Title: Streptomyces coelicolor priA (Phosphoribosyl isomerase A) [P16250]

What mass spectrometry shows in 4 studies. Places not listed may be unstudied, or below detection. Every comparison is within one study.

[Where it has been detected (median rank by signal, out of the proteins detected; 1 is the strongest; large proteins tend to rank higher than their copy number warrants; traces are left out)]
cultured cells [rank 520 of 1900 (4 studies, 330 to 760)]

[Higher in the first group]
mycelium of Streptomyces coelicolor M1152 from batch fermentations vs mycelium of Streptomyces coelicolor M145 from batch fermentations | M1152 vs M145 at 33 h after inoculation | 2.1x (n=3)

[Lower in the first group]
mycelium of Streptomyces coelicolor M1152 from batch fermentations | 65 h vs 33 h after inoculation (after vs before phosphate depletion) | 3x (n=3)